## CCW14, Covalently-linked cell wall protein 14, Saccharomyces cerevisiae [O13547]

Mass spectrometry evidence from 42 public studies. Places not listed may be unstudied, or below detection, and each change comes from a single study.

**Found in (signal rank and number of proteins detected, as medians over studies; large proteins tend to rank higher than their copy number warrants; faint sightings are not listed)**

colonies [#740 of 2500 (1 study)]
cultured cells [#1100 of 3300 (35 studies, middle half 770 to 1700)]
meiotic cells [#1800 of 2600 (1 study)]

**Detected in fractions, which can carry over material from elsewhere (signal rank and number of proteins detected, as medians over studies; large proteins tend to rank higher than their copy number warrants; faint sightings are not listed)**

cultured cells, 12,000 g pellet [#190 of 3600 (1 study)]
cultured cells, 6,000 g pellet [#230 of 4000 (1 study)]
cultured cells, 24,000 g pellet [#220 of 3400 (1 study)]
cultured cells, 1,000 g pellet [#350 of 3900 (1 study)]
cultured cells, 3,000 g pellet [#440 of 3900 (1 study)]
cultured cells, 78,000 g pellet [#600 of 2800 (1 study)]
cultured cells, soluble fraction [#650 of 2700 (1 study)]
cultured cells, cytosol [#640 of 2600 (1 study)]
cultured cells, vacuolar membrane [#780 of 2600 (1 study)]
cultured cells, nucleus [#970 of 3300 (1 study)]

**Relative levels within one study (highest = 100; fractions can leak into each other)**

fractions of cultured cells: 50 kDa filter retentate 100, 30 kDa filter retentate 21, 100 kDa filter retentate 20
fractions of cultured cells: 12,000 g pellet 100, 6,000 g pellet 91, 24,000 g pellet 71, 1,000 g pellet 69, down to 78,000 g pellet 18

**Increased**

wild-type Saccharomyces cerevisiae cells grown in SCD medium | tunicamycin (4 h) vs untreated | 2-fold (n=4)
wild-type Saccharomyces cerevisiae cells grown in SCD medium | tunicamycin (2 h) vs untreated | 1.8-fold (n=4)
soluble fraction of Saccharomyces cerevisiae cultures | 46 °C for 30 min vs 25 °C | 2.9-fold (n=3)
diploid SK1 budding yeast cells | 5 h vs 0 h in sporulation medium | 2.4-fold (n=3)
diploid SK1 budding yeast cells | 10 h vs 0 h in sporulation medium | 3.1-fold (n=3)
clarified lysate of Saccharomyces cerevisiae BY4742 cells from log-phase culture | desiccated and rehydrated soluble fraction vs total lysate | 2.1-fold (n=3)
whole-cell homogenate of Saccharomyces cerevisiae (strain SSY122) cells grown in SCD medium | 2 ug/ml tunicamycin (3 h) vs untreated | 1.7-fold (n=3)
baker's yeast cells | FAS2 promoter and 5' UTR swap vs wild type | 1.9-fold (n=4)

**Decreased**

Saccharomyces cerevisiae W303-derived yeast cells | atg13 deletion vs wild type, both under nitrogen starvation | 3.2-fold (n=3)
Saccharomyces cerevisiae W303-derived yeast cells | atg13 pho81 double deletion vs wild type, both under nitrogen starvation | 3.6-fold (n=3)
haploid Saccharomyces cerevisiae cells grown in SCD medium | prior heat shock vs no heat shock, 1 h glucose starvation with antimycin A | 7.8-fold (n=4)